## Cavia porcellus NDUFB9 – Uncharacterized protein

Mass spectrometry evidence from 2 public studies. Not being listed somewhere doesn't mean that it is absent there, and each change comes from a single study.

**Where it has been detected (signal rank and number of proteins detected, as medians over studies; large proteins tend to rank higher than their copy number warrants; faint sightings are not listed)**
• cochlea; #750 of 1300 (1 study)
• retina; #2200 of 6600 (1 study)
• sclera; #2500 of 6100 (1 study)
• choroid; #2700 of 6700 (1 study)